## MYO1G (Unconventional myosin-Ig) in Homo sapiens

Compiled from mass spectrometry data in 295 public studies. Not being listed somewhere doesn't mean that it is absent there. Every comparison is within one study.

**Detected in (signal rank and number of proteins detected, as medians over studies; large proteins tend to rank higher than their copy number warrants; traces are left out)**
- memory T cells	#130 of 5500 (1 study)
- regulatory T cells	#100 of 3100 (1 study)
- TEX cells	#160 of 6800 (1 study)
- CD4+CCR6+ T cells	#140 of 5000 (1 study)
- HSB-2 cells	#120 of 3300 (1 study)
- activated CD4+ T cells	#130 of 3400 (1 study)
- monocytes (Homo sapiens with Zika virus)	#120 of 2800 (1 study)
- LOUCY cells	#160 of 3600 (1 study)
- induced regulatory T cells	#160 of 3500 (1 study)
- PEER cells	#170 of 3400 (1 study)
- MM6 cells	#220 of 5900 (1 study)
- CD4+ CAR-T cells	#210 of 5100 (1 study)
- Mono-Mac-6 cells	#240 of 6000 (1 study)
- KG-1a cells	#240 of 6000 (1 study)
- CD3+ T cells	#190 of 3100 (1 study)
- CD4+ T cells	#240 of 5200 (4 studies, 220 to 610)
- lymphoblastoid cells	#210 of 3600 (2 studies, 130 to 300)
- KG-1 cells	#270 of 6000 (1 study)
- conventional CD4+ T cells	#190 of 3000 (1 study)
- naive T cells	#260 of 5400 (1 study)
- EOL-1 cells	#280 of 5900 (1 study)
- CD8+ CAR-T cells	#290 of 6400 (1 study)
- vertebra bone marrow	#270 of 5400 (1 study)
- SET-2 cells	#290 of 5900 (1 study)
- ALL-SIL cells	#220 of 3300 (1 study)
- SKM-1 cells	#310 of 6000 (1 study)
- T2 cells	#280 of 4700 (1 study)
- ML-2 cells	#310 of 5800 (1 study)
- peripheral blood AML blasts	#300 of 5500 (1 study)
- acute myeloid leukemia cells	#270 of 4300 (1 study)
- CCRF-CEM cells	#250 of 3600 (1 study)
- peripheral blood leukemia cells	#320 of 5600 (3 studies, 290 to 330)
- AML blasts	#350 of 5800 (2 studies, 230 to 470)
- ME-1 cells	#360 of 5800 (1 study)
- thymus	#260 of 3100 (1 study)
- gastric tumor stroma	#190 of 1500 (1 study)
- mature monocyte-derived dendritic cells (Homo sapiens with human herpesvirus 1)	#310 of 3800 (1 study)
- PLB-985 cells	#400 of 5900 (1 study)
- MOLT-16 cells	#300 of 3400 (1 study)
- monocyte-derived mature dendritic cells (Homo sapiens with Human alphaherpesvirus 1)	#330 of 3900 (1 study)
- OCI-AML5 cells	#410 of 5900 (1 study)
- P12-ICHIKAWA cells	#310 of 3300 (1 study)
- NB4 cells	#400 of 4900 (2 studies, 290 to 510)
- umbilical cord blood	#270 of 2200 (1 study)
- CD8+ T cell clones	#310 of 2800 (1 study)
- PL-21 cells	#450 of 5700 (1 study)
- SD-1 cells	#470 of 5700 (1 study)
- Kasumi-1 cells	#420 of 4500 (3 studies, 310 to 1100)
- UT-7 cells	#480 of 5900 (1 study)
- HL-60 cells	#430 of 4600 (6 studies, 220 to 1200)
- mature monocyte-derived dendritic cells (Homo sapiens with human herpesvirus 2)	#410 of 3800 (1 study)
- peripheral blood mononuclear cells	#510 of 5900 (5 studies, 250 to 870)
- monocyte-derived mature dendritic cells	#420 of 3900 (1 study)
- monocyte-derived mature dendritic cells (Homo sapiens with Human alphaherpesvirus 2)	#420 of 3900 (1 study)
- CD34+ hematopoietic stem/progenitor cells	#570 of 7000 (1 study)
- iPSC-derived microglia	#560 of 6700 (2 studies, 230 to 900)
- blood neutrophils	#430 of 3800 (9 studies, middle half 330 to 610)
- pelvis bone marrow	#510 of 5500 (1 study)
- monocytes	#380 of 2900 (4 studies, 150 to 660)
- skin-derived mast cells	#460 of 4100 (1 study)
- mature monocyte-derived dendritic cells	#450 of 3800 (1 study)
- intermediate monocytes	#480 of 4100 (1 study)
- CD8+ T cells	#370 of 2400 (4 studies, 200 to 450)
- T cells	#510 of 3700 (7 studies, 110 to 1600)
- OCI-AML2 cells	#620 of 5200 (2 studies, 440 to 800)
- pelvis	#640 of 5400 (1 study)
- neutrophils	#490 of 3100 (4 studies, 330 to 890)
- U1 cells (Homo sapiens with Human immunodeficiency virus 1)	#720 of 6400 (1 study)
- bone marrow leukemic blasts	#420 of 2200 (1 study)
- CD34+ bone marrow cells	#590 of 4100 (1 study)
- monocyte-derived macrophages	#650 of 5000 (8 studies, middle half 450 to 1500)
- T-ALL cells	#640 of 4800 (2 studies, 560 to 720)
- bronchoalveolar lavage fluid	#620 of 4600 (1 study)
- naive B cells	#530 of 3300 (2 studies, 340 to 730)
- KBM-7 cells	#820 of 7500 (1 study)
- Jurkat cells	#730 of 5600 (19 studies, middle half 420 to 1500)
- MV4-11 cells	#800 of 6300 (6 studies, 200 to 1900)
- peripheral blood leukocytes	#650 of 4100 (1 study)
- skin mast cells	#550 of 2900 (1 study)
- HEL92.1.7 cells	#800 of 5800 (1 study)
- MOLT-4 cells	#790 of 5600 (2 studies, 770 to 810)
- pleura	#800 of 5500 (1 study)
- AML cells	#840 of 5800 (4 studies, 510 to 2100)
- U937 cells	#820 of 5400 (6 studies, 450 to 1700)
- adipose tissue mast cells	#620 of 3000 (1 study)
- skull bone marrow	#780 of 4300 (1 study)
- MEG-01 cells	#1000 of 7300 (2 studies, 960 to 1100)
- sputum	#610 of 2600 (1 study)
- HMy2.C1R cells	#1100 of 7700 (1 study)
- leukemic stem/progenitor cells	#1100 of 7800 (1 study)
- THP-1 macrophages (Homo sapiens with Vaccinia virus)	#1000 of 7200 (1 study)
- KARPAS-45 cells	#720 of 3400 (1 study)
- macrophages	#760 of 3600 (2 studies, 520 to 1000)
- vertebra	#990 of 5700 (1 study)
- Ramos cells	#990 of 5500 (4 studies, 600 to 1300)
- OCI-AML3 cells	#890 of 4300 (3 studies, 290 to 1100)
- MUTZ-3 cells	#880 of 4200 (1 study)
- chronic lymphocytic leukemia cells	#850 of 3800 (3 studies, 480 to 890)
- intestine	#700 of 2600 (1 study)
- colorectal tumor	#1300 of 8000 (2 studies, 320 to 2200)
- gastric tumor tissue immune cells	#570 of 1600 (1 study)
- B cells	#770 of 2900 (3 studies, 460 to 1800)
- SIG-M5 cells	#1100 of 5800 (1 study)
- THP-1 cells	#1000 of 4800 (17 studies, middle half 680 to 1400)
- leukocytes	#470 of 880 (1 study)
- bone marrow	#990 of 3800 (2 studies, 850 to 1100)
- head and neck squamous cell carcinoma tumor	#1500 of 9200 (1 study)
- low-density neutrophils	#930 of 3200 (1 study)
- mobilized peripheral blood CD34+ cells	#1500 of 8300 (1 study)
- tonsil	#1000 of 3600 (2 studies, 950 to 1100)
- MOLM-13 cells	#1200 of 4800 (4 studies, 280 to 2300)
- AMO-1 cells	#1300 of 5300 (1 study)
- naive pluripotent stem cells	#1200 of 4300 (1 study)
- skull	#1200 of 4200 (2 studies, 1200 to 1300)
- nasal mucosa	#1200 of 4000 (1 study)
- pancreatic tumor	#1800 of 8200 (2 studies, 1500 to 2100)
- melanoma	#1500 of 6100 (2 studies, 940 to 2100)
- THP-1 cells (Homo sapiens with Semliki Forest virus)	#1400 of 4900 (1 study)
- THP-1 macrophages	#1400 of 4800 (8 studies, middle half 1300 to 1600)
- HEL cells	#1500 of 5500 (1 study)
- OCI-Ly1 cells	#1800 of 7900 (1 study)
- iPSC-derived macrophages	#1900 of 7200 (2 studies, 1800 to 1900)
- drain fluid	#880 of 1500 (1 study)
- blood	#1300 of 3400 (1 study)
- 3D bone model	#1300 of 3300 (1 study)
- epithelium overlying fibroblastic foci	#1200 of 2500 (1 study)
- lung tumor	#1600 of 4700 (5 studies, 1300 to 1900)
- lung	#1600 of 4600 (6 studies, 880 to 2300)
- circulating osteoprogenitor cells	#1300 of 2900 (1 study)
- sonicate fluid	#1300 of 2700 (1 study)
- thyroid	#1100 of 1900 (1 study)
- oral squamous cell carcinoma	#1700 of 4600 (1 study)
- lung alveoli	#1000 of 1700 (1 study)
- spleen	#1500 of 3200 (1 study)
- platelets	#1700 of 3800 (2 studies, 1200 to 2200)
- colon	#1900 of 4600 (4 studies, 980 to 3100)
- carotid atherosclerotic plaque	#1900 of 4400 (1 study)
- JeKo-1 cells	#2100 of 5500 (1 study)
- gingival crevicular fluid (Homo sapiens with microbial community)	#1400 of 2500 (1 study)
- Burkitt lymphoma tumor	#2200 of 4900 (1 study)
- OCI cells	#1700 of 2900 (1 study)
- breast tumor	#2100 of 4500 (4 studies, 1200 to 2600)
- thyroid gland	#2100 of 4100 (2 studies, 1900 to 2300)
- craniopharyngioma	#2400 of 5300 (1 study)
- metastatic pancreatic ductal adenocarcinoma tumor	#2700 of 7000 (1 study)
- bone marrow plasma cells	#2500 of 5900 (1 study)
- ileum	#1900 of 3500 (1 study)
- lymphoma cell lines	#3100 of 9100 (1 study)
- K029A cells	#2700 of 6600 (1 study)
- KM12C cells	#2700 of 6800 (1 study)
- synovial membrane	#2800 of 7000 (1 study)
- MCF10A cells	#3100 of 8400 (2 studies, 2200 to 4000)
- hematopoietic stem cells	#2000 of 3500 (1 study)
- esophagus	#2700 of 5900 (2 studies, 2000 to 3400)
- HPB-ALL cells	#2000 of 3200 (1 study)
- breast	#2700 of 5900 (1 study)
- exocrine pancreas parenchyma	#2800 of 5900 (1 study)
- SK-N-BE(2) cells	#3200 of 7600 (1 study)
- pancreatic stroma	#2700 of 5300 (1 study)
- tumor-associated macrophages	#2600 of 4700 (2 studies, 1400 to 3800)
- skin	#2800 of 5200 (3 studies, 2000 to 3600)
- liver metastasis	#3300 of 7000 (1 study)
- urinary bladder	#2700 of 4600 (1 study)
- colon mucosa	#2700 of 4600 (2 studies, 2500 to 2900)
- microglia	#3600 of 7200 (1 study)
- KM12SM cells	#3500 of 6700 (1 study)
- liver	#3100 of 5100 (5 studies, 2100 to 4600)
- RS4;11 cells	#3300 of 5800 (1 study)
- transplanted colon organoids	#3700 of 6700 (1 study)
- bile duct	#3100 of 4600 (1 study)
- RC-K8 cells	#4000 of 7800 (1 study)
- SW620 cells	#4100 of 6800 (1 study)
- jejunal enterocytes	#4000 of 6200 (1 study)
- mesenchymal stem cells	#4500 of 7500 (1 study)
- ovarian tumor	#4400 of 7300 (3 studies, 3400 to 4500)
- colon goblet cells	#4600 of 6800 (1 study)
- SH-SY5Y cells	#5200 of 8500 (2 studies, 4200 to 6100)
- trophectoderm-like cells	#5700 of 8600 (1 study)
- Merkel cell carcinoma xenograft tumor (Homo sapiens with Mus musculus)	#6600 of 11000 (1 study)

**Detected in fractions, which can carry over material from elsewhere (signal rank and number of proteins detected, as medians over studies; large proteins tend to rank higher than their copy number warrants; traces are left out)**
- primary NK cells, extracellular vesicles	#19 of 1700 (1 study)
- HL-60 cells, nucleus	#18 of 1300 (1 study)
- KE-37 cells, centrosomes	#33 of 3000 (1 study)
- regulatory T cells, extracellular vesicles	#22 of 840 (1 study)
- CD4+ T cells, extracellular vesicles	#31 of 1000 (1 study)
- Jurkat cells, SMA-resistant membranes	#44 of 1500 (1 study)
- PLB-985 cells, extracellular vesicles	#47 of 1500 (1 study)
- MOLM-14 cells, extracellular vesicles	#65 of 2800 (1 study)
- PLB-985 cells, extracellular vesicles (Homo sapiens with Aspergillus fumigatus)	#50 of 1500 (1 study)
- A3.01 cells, extracellular vesicles	#39 of 770 (1 study)
- B cells, cell surface	#28 of 380 (1 study)
- EBV B lymphoblastoid cells, cell surface	#80 of 2700 (1 study)
- natural killer cells, extracellular vesicles	#44 of 700 (1 study)
- monocyte-derived macrophages, cell surface	#52 of 890 (1 study)
- CD8+ T cells, extracellular vesicles	#48 of 580 (1 study)
- B cells, cell surface (Homo sapiens with Human gammaherpesvirus 4)	#42 of 410 (1 study)
- MOLM-13 cells, mitochondria	#100 of 2100 (1 study)
- Jurkat cells, extracellular vesicles	#160 of 3100 (2 studies, 28 to 280)
- KG-1a cells, SMA-resistant membranes	#160 of 2700 (1 study)
- KOPN-8 cells, cell surface	#150 of 2100 (1 study)
- HL-60 cells, SMA-resistant membranes	#130 of 1400 (1 study)
- ARH-77 cells, cell surface	#190 of 2500 (1 study)
- MT-2 cells, extracellular vesicles (Homo sapiens with human T-lymphotropic virus 1)	#100 of 570 (1 study)
- REH cells, cell surface	#240 of 2300 (1 study)
- C91/PL cells, virions (Homo sapiens with Human T-lymphotropic virus 1)	#260 of 2100 (1 study)
- monocytes, cell surface	#130 of 500 (1 study)
- REH cells, nucleus	#230 of 1400 (1 study)
- AMO-1 cells, cell surface	#360 of 3000 (2 studies, 230 to 480)
- BV-173 cells, cell surface	#600 of 2500 (1 study)
- ascites, extracellular vesicles	#750 of 2900 (1 study)
- MEG-01 cells, secretome	#680 of 2300 (1 study)
- metastatic melanoma tissue, extracellular vesicles	#1800 of 6000 (1 study)

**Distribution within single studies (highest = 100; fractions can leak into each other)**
- haematopoietic and lymphoid cancer cell lines 100, large intestine cancer cell lines 36, esophagus cancer cell lines 33, upper aerodigestive tract cancer cell lines 31, down to autonomic ganglia cancer cell lines 9
- Kupffer cells 100, liver sinusoidal endothelial cells 1
- EBV B lymphoblastoid cells cell surface 100, KOPN-8 cells cell surface 43, REH cells cell surface 30, BV-173 cells cell surface 7, down to SUP-B15 cells cell surface 1
- MV4-11 cells 100, MM1 cells 91, HL-60 cells 91, Mono-Mac-6 cells 86, down to RS4;11 cells 2
- PEER cells 100, TALL-104 cells 74, MOLT-13 cells 71, COG-LL-317 cells 64, down to NALM-6 cells 12
- Jurkat cells 100, HEK293T cells 10, CAL-33 cells 8, SK-N-AS cells 4
- pelvis 100, vertebra 67, skull 46
- Jurkat cells 100
- Jurkat cells 100, HEK293 cells 1, RKO cells 1, MCF7 cells 1, down to A549 cells 1
- NOMO-1 cells 100, MOLM-16 cells 36, K562 cells 19

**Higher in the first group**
- TGS1 knockdown vs control shRNA [human acute myeloid leukaemia cells]: 2.3-fold (n=3)
- triple-negative breast tumor vs matched adjacent non-tumor tissue [surgically resected breast tissue from patients with triple-negative breast cancer]: 1.7-fold (n=9)
- 14 days on 2D polystyrene vs day 0 [CD34-positive hematopoietic stem cells from mobilized peripheral blood of healthy donors, expanded in vitro]: 1.7-fold (n=4)
- 14 days on 3D PDMS scaffolds vs day 0 [CD34-positive hematopoietic stem cells from mobilized peripheral blood of healthy donors, expanded in vitro]: 1.6-fold (n=4)
- aneurysm tissue without thrombus vs control aorta [infrarenal abdominal aorta tissue from human adults]: 15-fold (n=5)
- IFNγ plus LPS vs IL-4 (48 h) [macrophages differentiated from human induced pluripotent stem cells]: quantified only in M1 IFNγ+LPS (n=3)
- LPS (24 h) vs unstimulated [human iPSC-derived macrophages (KOLF2 line) differentiated in culture]: 2.6-fold (n=3)
- CTL019 CAR-T cells (3 days) vs no CAR-T cells, non-targeting control [human JeKo-1 mantle cell lymphoma cells with CRISPR activation]: 1.8-fold (n=3)
- pitavastatin (24 h) vs DMSO, in BRAF-inhibitor resistant cells [human K029A melanoma cells]: 1.6-fold (n=3)
- chronic BRAF-inhibitor resistant vs parental, both DMSO-treated [human K029A melanoma cells]: 1.6-fold (n=3)
- pitavastatin (24 h) vs DMSO, in LacZ-expressing cells [chronically BRAF-inhibitor adapted human K029A melanoma cells]: 1.7-fold (n=3)
- hepatocellular carcinoma tumor vs adjacent non-tumor tissue [liver tissue from patients with hepatocellular carcinoma]: 2.2-fold (n=124)
- lymphocyte-rich hepatocellular carcinoma vs adjacent normal tissue [formalin-fixed paraffin-embedded liver tissue from patients with hepatocellular carcinoma]: 6.2-fold (n=13)
- ruxolitinib vs untreated, both in hypoxia (1% O2) [mitochondria isolated from human MCF-7 cells]: 4.2-fold
- 100 nM crenolanib vs DMSO control [human MOLM-14 acute myeloid leukemia cells]: 1.4-fold (n=3)
- crenolanib plus HPI-1 combination vs DMSO control [human MOLM-14 acute myeloid leukemia cells]: 1.4-fold (n=3)
- M1 polarization (LPS + IFN-gamma) vs M2 polarization (IL-4 + IL-13) [in vitro polarized macrophages derived from blood monocytes of healthy donors]: 1.8-fold (n=3)
- IFN-γ (24 h) vs no IFN-γ, both with negative control siRNA [human NCI-H1944 lung adenocarcinoma cells]: 1.3-fold (n=3)
- IFN-γ (48 h) vs no IFN-γ, both with negative control siRNA [human NCI-H1944 lung adenocarcinoma cells]: 1.5-fold (n=3)
- DOT1L inhibitor plus EZH2 inhibitor vs DMSO [human OCI-Ly8 diffuse large B cell lymphoma cells]: 1.8-fold (n=4)
- CTCF degradation by IAA (24 h) vs untreated [human SEM B-cell acute lymphoblastic leukemia cells carrying an auxin-inducible degron on CTCF]: 1.4-fold (n=3)
- CTCF degradation by IAA (48 h) vs untreated [human SEM B-cell acute lymphoblastic leukemia cells carrying an auxin-inducible degron on CTCF]: 1.8-fold (n=3)
- skin incision vs contralateral non-incised skin [skin biopsies of human volunteers]: 3-fold (n=21)
- synovial sarcoma vs undifferentiated pleomorphic sarcoma [formalin-fixed paraffin-embedded soft tissue sarcoma tumours from patients]: 1.6-fold (n=8)
- periprosthetic joint infection vs non-infectious arthroplasty failure [sonicate fluid from arthroplasty components removed at revision surgery from people]: 2-fold (n=24)
- TNF plus cycloheximide (4 h) vs before treatment [culture supernatant of human THP-1 cells]: 13-fold (n=4)
- LPS + IFNγ (48 h) vs PBS control [PMA-differentiated human THP-1 macrophages]: 3.3-fold (n=4)
- DON vs untreated [human U937 promonocytic cells]: 1.5-fold (n=3)
- DON plus prostratin vs untreated [human U937 promonocytic cells]: 1.6-fold (n=3)

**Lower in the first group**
- EBV infection (2 days) vs uninfected [primary B cells isolated from human peripheral blood and cultured]: 1.9-fold (n=3)
- EBV infection (4 days) vs uninfected [primary B cells isolated from human peripheral blood and cultured]: 1.9-fold (n=3)
- EBV infection (7 days) vs uninfected [primary B cells isolated from human peripheral blood and cultured]: 1.6-fold (n=3)
- ARDS vs healthy control [sorted CD14++CD16- classical blood monocytes of adults]: 2.1-fold (n=4)
- doxycycline-induced EWSR1-FLI1 knockdown vs untreated [human EW-22 Ewing sarcoma cells with doxycycline-inducible EWSR1-FLI1 shRNA]: 1.8-fold (n=3)
- invasive carcinoma vs FOXJ1-negative epithelium [laser-microdissected epithelial cells from human fallopian tube lesions and high-grade serous carcinoma]: 2-fold (n=6)
- pitavastatin plus GGPP vs pitavastatin alone, in BRAF-inhibitor resistant cells [human K029A melanoma cells]: 1.5-fold (n=3)
- M1 macrophages vs monocytes [monocyte-derived myeloid cells from healthy human blood donors vs monocytes from healthy human blood donors]: 2-fold (n=3)
- M2 macrophages vs monocytes [monocyte-derived myeloid cells from healthy human blood donors vs monocytes from healthy human blood donors]: 4.1-fold (n=3)
- M2a (M-CSF, then IL-4 and IL-13) vs M1 (GM-CSF, then LPS and IFN-γ) [primary human monocyte-derived macrophages differentiated in vitro from blood CD14+ monocytes]: 2.3-fold (n=4)
- CAF-induced MDSC vs immature dendritic cells [monocyte-derived myeloid cells from healthy human blood donors]: 3.2-fold (n=3)
- primary ciliary dyskinesia vs cystic fibrosis before therapy [sputum of adults and adolescents]: 2.1-fold (n=29)
- PMA-differentiated M0 macrophages vs undifferentiated THP-1 monocytes [PMA-differentiated human THP-1 macrophages vs human THP-1 cells]: 1.7-fold (n=3)
- 2% DMSO vs N2B27 medium without DMSO [human naive pluripotent stem cells differentiated in 2D culture toward trophectoderm]: 1.6-fold

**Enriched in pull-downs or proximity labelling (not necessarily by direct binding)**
- EVI1 IP vs IgG IP, in 4x PLASS control cells [anti-EVI1 immunoprecipitates from nuclear lysates of human MUTZ3 cells vs IgG control immunoprecipitates from nuclear lysates of human MUTZ3 cells]: quantified only in EVI1 IP PLASS (n=3)
- anti-phospho-STAT3 (Y705) pull-down vs IgG control pull-down, scrambled siRNA [pull-downs from human primary CD4+ T cells differentiated in culture into Th17 cells]: 77-fold (n=4)

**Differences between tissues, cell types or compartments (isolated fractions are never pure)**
- primary adipocytes vs stromal vascular fraction [Homo sapiens]: 2.1-fold higher (n=7)
- immune-enriched vs tumor-enriched cellular neighborhood [archival FFPE triple-negative breast cancer tissue, laser-microdissected cellular neighborhoods]: 6.2-fold higher (n=4)
- nucleus vs cytosol, resting cells [Homo sapiens CD4+ T cells]: 5.3-fold higher (n=3)
- CD8+ T cells vs B cells [Homo sapiens]: 2.2-fold higher (n=4)
- fibroblastic foci vs IPF alveoli [laser-capture microdissected formalin-fixed lung tissue from humans]: quantified only in IPF alveoli (n=12)
- 30,000 g pellet vs 10,000 g pellet [extracellular vesicles from conditioned medium of human Jurkat cells]: 1.8-fold higher (n=3)
- 100,000 g pellet vs 10,000 g pellet [extracellular vesicles from conditioned medium of human Jurkat cells]: 2-fold higher (n=3)
- regulatory T cells vs conventional CD4+ T cells [Homo sapiens]: 2-fold higher (n=3)
- RS4;11 B-ALL cells vs EBV B lymphoblastoid cells [Homo sapiens cell surface]: 27-fold lower (n=3)
- skull vs pelvis [Homo sapiens]: 2.2-fold lower (n=15)

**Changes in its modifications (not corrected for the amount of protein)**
- S1010 phosphorylation (B0I1T2): 30 min anti-IgM stimulation vs unstimulated, both with DMSO solvent [human BL-2 Burkitt lymphoma cells]: 1.7-fold higher (n=2)
- S1010 phosphorylation (B0I1T2): activation for 6 h vs unstimulated [human Jurkat T cells]: 1.8-fold higher (n=3)
- S1010 phosphorylation (B0I1T2): activation for 18 h vs unstimulated [human Jurkat T cells]: 1.9-fold higher (n=3)
- S1010 phosphorylation (B0I1T2): overnight delay vs direct processing, both snap-frozen [mononuclear cells from acute myeloid leukemia patient blood, snap-frozen]: 3.8-fold higher (n=2)
- S992 phosphorylation (B0I1T2): overnight delay vs direct processing, both snap-frozen [mononuclear cells from acute myeloid leukemia patient blood, snap-frozen]: 9.9-fold higher (n=2)
- Y72 tyrosine phosphorylation (B0I1T2): CSK inhibitor (15 min) vs DMSO [human TMD8 B-cell lymphoma cells]: 1.9-fold lower (n=3)
- Y72 tyrosine phosphorylation (B0I1T2): CSK inhibitor (120 min) vs DMSO [human TMD8 B-cell lymphoma cells]: 1.6-fold lower (n=3)
- Y737 tyrosine phosphorylation (B0I1T2): CSK inhibitor (15 min) vs DMSO [human TMD8 B-cell lymphoma cells]: 2.1-fold lower (n=3)
- Y897 tyrosine phosphorylation (B0I1T2): CSK inhibitor (15 min) vs DMSO [human TMD8 B-cell lymphoma cells]: 1.9-fold lower (n=3)
- Y897 tyrosine phosphorylation (B0I1T2): CSK inhibitor (120 min) vs DMSO [human TMD8 B-cell lymphoma cells]: 2.2-fold lower (n=3)